# Proteome of the human induced pluripotent stem cell line 201B7 [1-226 of 3168]

Induced pluripotent stem cells are made by reprogramming adult somatic cells, here human dermal fibroblasts, back to an embryonic-like state that can give rise to all three germ layers. Whole-cell lysate of the established line 201B7 was digested with trypsin and analysed in single runs on a very long monolithic silica column, with no prior fractionation. The data were intended as a reference for building a customised protein database.

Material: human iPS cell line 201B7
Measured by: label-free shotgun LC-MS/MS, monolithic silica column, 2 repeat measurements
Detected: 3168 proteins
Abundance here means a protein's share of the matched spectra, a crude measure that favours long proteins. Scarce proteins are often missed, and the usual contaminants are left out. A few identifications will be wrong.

Actin, cytoplasmic 1 (ACTB) | 1%
Tubulin beta chain (TUBB) | 0.67%
DNA-dependent protein kinase catalytic subunit (PRKDC) | 0.62%
Filamin-A (FLNA) | 0.59%
Heat shock protein HSP 90-alpha (HSP90AA1) | 0.56%
Elongation factor 2 (EEF2) | 0.53%
Fatty acid synthase (FASN) | 0.49%
Clathrin heavy chain 1 (CLTC) | 0.46%
Cytoplasmic dynein 1 heavy chain 1 (DYNC1H1) | 0.43%
Alpha-enolase (ENO1) | 0.43%
Tubulin alpha-1B chain (TUBA1B) | 0.42%
60 kDa heat shock protein, mitochondrial (HSPD1) | 0.4%
Myosin-9 (MYH9) | 0.4%
Myosin-10 (MYH10) | 0.39%
Elongation factor 1-alpha 1 (EEF1A1) | 0.39%
Spectrin alpha chain, non-erythrocytic 1 (SPTAN1) | 0.36%
Heat shock protein HSP 90-beta (HSP90AB1) | 0.34%
Glyceraldehyde-3-phosphate dehydrogenase (GAPDH) | 0.33%
Heat shock cognate 71 kDa protein (HSPA8) | 0.33%
Leucine-rich PPR motif-containing protein, mitochondrial (LRPPRC) | 0.33%
Spectrin beta chain, non-erythrocytic 1 (SPTBN1) | 0.31%
X-ray repair cross-complementing protein 5 (XRCC5) | 0.3%
Transitional endoplasmic reticulum ATPase (VCP) | 0.29%
Filamin-B (FLNB) | 0.28%
ATP-dependent RNA helicase A (DHX9) | 0.28%
U5 small nuclear ribonucleoprotein 200 kDa helicase (SNRNP200) | 0.28%
Heterogeneous nuclear ribonucleoprotein K (HNRNPK) | 0.27%
Polypyrimidine tract-binding protein 1 (PTBP1) | 0.26%
Ubiquitin-like modifier-activating enzyme 1 (UBA1) | 0.25%
Pyruvate kinase PKM (PKM) | 0.25%
X-ray repair cross-complementing protein 6 (XRCC6) | 0.24%
Poly [ADP-ribose] polymerase 1 (PARP1) | 0.24%
ATP synthase F(1) complex subunit alpha, mitochondrial (ATP5F1A) | 0.24%
Endoplasmic reticulum chaperone BiP (HSPA5) | 0.24%
D-3-phosphoglycerate dehydrogenase (PHGDH) | 0.23%
L-lactate dehydrogenase B chain (LDHB) | 0.23%
Alpha-actinin-4 (ACTN4) | 0.23%
Transketolase (TKT) | 0.23%
Endoplasmin (HSP90B1) | 0.23%
Neutral alpha-glucosidase AB (GANAB) | 0.23%
Nuclear autoantigenic sperm protein (NASP) | 0.22%
Protein disulfide-isomerase A3 (PDIA3) | 0.22%
Histone H3.1 (H3C1) | 0.22%
Transcription intermediary factor 1-beta (TRIM28) | 0.22%
Vinculin (VCL) | 0.22%
Stress-70 protein, mitochondrial (HSPA9) | 0.21%
Pre-mRNA-processing-splicing factor 8 (PRPF8) | 0.21%
ATP synthase F(1) complex subunit beta, mitochondrial (ATP5F1B) | 0.21%
Calreticulin (CALR) | 0.21%
Histone H4 (H4C1) | 0.21%
Cullin-associated NEDD8-dissociated protein 1 (CAND1) | 0.21%
Keratin, type II cytoskeletal 8 (KRT8) | 0.2%
UTP--glucose-1-phosphate uridylyltransferase (UGP2) | 0.2%
Fructose-bisphosphate aldolase A (ALDOA) | 0.2%
Heterogeneous nuclear ribonucleoprotein M (HNRNPM) | 0.2%
Nucleolin (NCL) | 0.2%
Heat shock 70 kDa protein 4 (HSPA4) | 0.2%
Importin subunit beta-1 (KPNB1) | 0.2%
Heterogeneous nuclear ribonucleoprotein A1 (HNRNPA1) | 0.19%
Peptidyl-prolyl cis-trans isomerase A (PPIA) | 0.19%
Exportin-1 (XPO1) | 0.19%
Heterogeneous nuclear ribonucleoprotein U (HNRNPU) | 0.19%
Serpin H1 (SERPINH1) | 0.19%
Dihydropyrimidinase-related protein 3 (DPYSL3) | 0.18%
Stalled ribosome sensor GCN1 (GCN1) | 0.18%
Heterogeneous nuclear ribonucleoproteins A2/B1 (HNRNPA2B1) | 0.18%
Exportin-2 (CSE1L) | 0.18%
T-complex protein 1 subunit eta (CCT7) | 0.18%
T-complex protein 1 subunit theta (CCT8) | 0.18%
DNA topoisomerase 2-alpha (TOP2A) | 0.18%
Interleukin enhancer-binding factor 3 (ILF3) | 0.17%
Protein SET (SET) | 0.17%
Nucleophosmin (NPM1) | 0.17%
Staphylococcal nuclease domain-containing protein 1 (SND1) | 0.17%
Eukaryotic initiation factor 4A-I (EIF4A1) | 0.17%
Spliceosome RNA helicase DDX39B (DDX39B) | 0.17%
LINE-1 type transposase domain-containing protein 1 (L1TD1) | 0.17%
T-complex protein 1 subunit beta (CCT2) | 0.17%
Importin-5 (IPO5) | 0.17%
E3 ubiquitin-protein ligase UBR4 (UBR4) | 0.17%
T-complex protein 1 subunit epsilon (CCT5) | 0.16%
Matrin-3 (MATR3) | 0.16%
Bifunctional glutamate/proline--tRNA ligase (EPRS1) | 0.16%
Histone H2B type 1-H (H2BC9) | 0.16%
Large ribosomal subunit protein uL4 (RPL4) | 0.16%
Profilin-1 (PFN1) | 0.16%
Splicing factor 3B subunit 1 (SF3B1) | 0.16%
Small ribosomal subunit protein eS4, X isoform (RPS4X) | 0.16%
T-complex protein 1 subunit gamma (CCT3) | 0.16%
Rab GDP dissociation inhibitor beta (GDI2) | 0.16%
Ezrin (EZR) | 0.16%
Interleukin enhancer-binding factor 2 (ILF2) | 0.16%
Lamin-B1 (LMNB1) | 0.16%
Midasin (MDN1) | 0.16%
Triosephosphate isomerase (TPI1) | 0.16%
Heterogeneous nuclear ribonucleoproteins C1/C2 (HNRNPC) | 0.16%
Ubiquitin carboxyl-terminal hydrolase 9X (USP9X) | 0.16%
Alpha-aminoadipic semialdehyde synthase, mitochondrial (AASS) | 0.15%
DNA replication licensing factor MCM3 (MCM3) | 0.15%
Poly(rC)-binding protein 1 (PCBP1) | 0.15%
T-complex protein 1 subunit alpha (TCP1) | 0.15%
Bifunctional purine biosynthesis protein ATIC (ATIC) | 0.15%
Hypoxia up-regulated protein 1 (HYOU1) | 0.15%
DNA (cytosine-5)-methyltransferase 3B (DNMT3B) | 0.15%
Dihydropyrimidinase-related protein 2 (DPYSL2) | 0.15%
Small ribosomal subunit protein uS3 (RPS3) | 0.15%
Bifunctional phosphoribosylaminoimidazole carboxylase/phosphoribosylaminoimidazole succinocarboxamide synthetase (PAICS) | 0.15%
Ras GTPase-activating-like protein IQGAP1 (IQGAP1) | 0.15%
14-3-3 protein epsilon (YWHAE) | 0.15%
T-complex protein 1 subunit zeta (CCT6A) | 0.15%
General transcription factor II-I (GTF2I) | 0.14%
Nucleolar RNA helicase 2 (DDX21) | 0.14%
Serine hydroxymethyltransferase, mitochondrial (SHMT2) | 0.14%
Catenin alpha-1 (CTNNA1) | 0.14%
Probable ATP-dependent RNA helicase DDX5 (DDX5) | 0.14%
Peroxiredoxin-1 (PRDX1) | 0.14%
Phosphoglycerate kinase 1 (PGK1) | 0.14%
Malate dehydrogenase, mitochondrial (MDH2) | 0.14%
Large ribosomal subunit protein uL10 (RPLP0) | 0.14%
Protein disulfide-isomerase A6 (PDIA6) | 0.14%
Talin-1 (TLN1) | 0.14%
DNA replication licensing factor MCM4 (MCM4) | 0.14%
Annexin A5 (ANXA5) | 0.14%
DNA replication licensing factor MCM6 (MCM6) | 0.14%
Protein disulfide-isomerase A4 (PDIA4) | 0.14%
Alanine--tRNA ligase, cytoplasmic (AARS1) | 0.14%
E3 SUMO-protein ligase RanBP2 (RANBP2) | 0.14%
T-complex protein 1 subunit delta (CCT4) | 0.14%
Threonine--tRNA ligase 1, cytoplasmic (TARS1) | 0.14%
Large ribosomal subunit protein eL6 (RPL6) | 0.14%
Small ribosomal subunit protein RACK1 (RACK1) | 0.13%
Peroxiredoxin-6 (PRDX6) | 0.13%
Leucine--tRNA ligase, cytoplasmic (LARS1) | 0.13%
E3 ubiquitin-protein ligase HUWE1 (HUWE1) | 0.13%
Importin subunit alpha-1 (KPNA2) | 0.13%
Protein disulfide-isomerase (P4HB) | 0.13%
Trifunctional purine biosynthetic protein adenosine-3 (GART) | 0.13%
Elongation factor 1-gamma (EEF1G) | 0.13%
Serine/threonine-protein phosphatase 2A 65 kDa regulatory subunit A alpha isoform (PPP2R1A) | 0.13%
Nuclear mitotic apparatus protein 1 (NUMA1) | 0.13%
Isoleucine--tRNA ligase, cytoplasmic (IARS1) | 0.13%
ATP-dependent RNA helicase DDX3X (DDX3X) | 0.13%
C-1-tetrahydrofolate synthase, cytoplasmic (MTHFD1) | 0.13%
Heterogeneous nuclear ribonucleoprotein L (HNRNPL) | 0.13%
Nucleoprotein TPR (TPR) | 0.13%
Prohibitin 1 (PHB1) | 0.13%
AP-2 complex subunit beta (AP2B1) | 0.12%
Chromodomain-helicase-DNA-binding protein 4 (CHD4) | 0.12%
Small ribosomal subunit protein uS2 (RPSA) | 0.12%
Non-selective voltage-gated ion channel VDAC1 (VDAC1) | 0.12%
Multifunctional protein CAD (CAD) | 0.12%
Insulin-like growth factor 2 mRNA-binding protein 3 (IGF2BP3) | 0.12%
6-phosphogluconate dehydrogenase, decarboxylating (PGD) | 0.12%
26S proteasome non-ATPase regulatory subunit 2 (PSMD2) | 0.12%
Eukaryotic translation initiation factor 3 subunit A (EIF3A) | 0.12%
Heterogeneous nuclear ribonucleoprotein H (HNRNPH1) | 0.12%
Keratin, type I cytoskeletal 18 (KRT18) | 0.12%
Adenosylhomocysteinase (AHCY) | 0.12%
FACT complex subunit SPT16 (SUPT16H) | 0.12%
DNA replication licensing factor MCM2 (MCM2) | 0.12%
ATP-dependent RNA helicase DDX1 (DDX1) | 0.12%
Splicing factor 3B subunit 3 (SF3B3) | 0.12%
DNA replication licensing factor MCM7 (MCM7) | 0.12%
Microtubule-associated protein 4 (MAP4) | 0.12%
Calnexin (CANX) | 0.12%
Serine/arginine-rich splicing factor 1 (SRSF1) | 0.12%
Lupus La protein (SSB) | 0.12%
Cofilin-1 (CFL1) | 0.12%
Hexokinase-1 (HK1) | 0.12%
HEAT repeat-containing protein 1 (HEATR1) | 0.12%
Annexin A2 (ANXA2) | 0.12%
ATP-dependent RNA helicase DHX15 (DHX15) | 0.11%
ATP-citrate synthase (ACLY) | 0.11%
Elongation factor Tu, mitochondrial (TUFM) | 0.11%
DNA mismatch repair protein Msh2 (MSH2) | 0.11%
ADP/ATP translocase 2 (SLC25A5) | 0.11%
Dolichyl-diphosphooligosaccharide--protein glycosyltransferase subunit 2 (RPN2) | 0.11%
Alpha-actinin-1 (ACTN1) | 0.11%
26S proteasome non-ATPase regulatory subunit 1 (PSMD1) | 0.11%
Polyadenylate-binding protein 1 (PABPC1) | 0.11%
Probable ATP-dependent RNA helicase DDX17 (DDX17) | 0.11%
Dolichyl-diphosphooligosaccharide--protein glycosyltransferase subunit 1 (RPN1) | 0.11%
Heterogeneous nuclear ribonucleoprotein R (HNRNPR) | 0.11%
DNA repair nuclease/redox regulator APEX1 (APEX1) | 0.11%
Serine/threonine-protein phosphatase PP1-alpha catalytic subunit (PPP1CA) | 0.11%
Eukaryotic translation initiation factor 4 gamma 1 (EIF4G1) | 0.11%
Plastin-3 (PLS3) | 0.11%
Peroxisomal multifunctional enzyme type 2 (HSD17B4) | 0.11%
Transportin-1 (TNPO1) | 0.11%
Small ribosomal subunit protein uS5 (RPS2) | 0.11%
Glutathione S-transferase P (GSTP1) | 0.11%
DNA mismatch repair protein Msh6 (MSH6) | 0.11%
116 kDa U5 small nuclear ribonucleoprotein component (EFTUD2) | 0.11%
PC4 and SFRS1-interacting protein (PSIP1) | 0.1%
L-lactate dehydrogenase A chain (LDHA) | 0.1%
Nuclear pore complex protein Nup205 (NUP205) | 0.1%
Creatine kinase B-type (CKB) | 0.1%
Chloride intracellular channel protein 4 (CLIC4) | 0.1%
Cathepsin D (CTSD) | 0.1%
Heterogeneous nuclear ribonucleoprotein D0 (HNRNPD) | 0.1%
Heterogeneous nuclear ribonucleoprotein A3 (HNRNPA3) | 0.1%
Tyrosine--tRNA ligase, cytoplasmic (YARS1) | 0.1%
Protein RCC2 (RCC2) | 0.1%
14-3-3 protein zeta/delta (YWHAZ) | 0.1%
DNA damage-binding protein 1 (DDB1) | 0.1%
Phosphoserine aminotransferase (PSAT1) | 0.1%
Prohibitin-2 (PHB2) | 0.1%
Peptidyl-prolyl cis-trans isomerase FKBP4 (FKBP4) | 0.1%
Sodium/potassium-transporting ATPase subunit alpha-1 (ATP1A1) | 0.099%
Heat shock 70 kDa protein 1A (HSPA1A) | 0.099%
Protein RRP5 homolog (PDCD11) | 0.098%
Coatomer subunit alpha (COPA) | 0.098%
Lamina-associated polypeptide 2, isoform alpha (TMPO) | 0.097%
Small ribosomal subunit protein eS17 (RPS17) | 0.097%
Heterogeneous nuclear ribonucleoprotein F (HNRNPF) | 0.096%
Myb-binding protein 1A (MYBBP1A) | 0.096%
Aspartate--tRNA ligase, cytoplasmic (DARS1) | 0.096%
DNA replication licensing factor MCM5 (MCM5) | 0.096%
Histone H2A.Z (H2AZ1) | 0.095%
Protein arginine N-methyltransferase 1 (PRMT1) | 0.095%
Splicing factor, proline- and glutamine-rich (SFPQ) | 0.095%
Small ribosomal subunit protein eS12 (RPS12) | 0.095%
Far upstream element-binding protein 2 (KHSRP) | 0.094%
Stress-induced-phosphoprotein 1 (STIP1) | 0.094%
Eukaryotic translation initiation factor 3 subunit B (EIF3B) | 0.093%
Small ribosomal subunit protein eS1 (RPS3A) | 0.093%

Cytoskeletal proteins, chaperones, translation factors and glycolytic enzymes lead the list, as expected for a rapidly dividing cultured cell. Values are each protein's share of all spectra, not absolute amounts, and because abundance is estimated by counting spectra, very large proteins such as DNA-PKcs (PRKDC), filamin-A and the dynein heavy chain rank higher than their molar amounts would suggest. The replicates are repeat runs of the same lysate from a single cell line, not independent biological samples. The pluripotency-associated transcription factor SALL4 is detected, and the serine-synthesis enzyme PHGDH and the fatty-acid synthase FASN are prominent.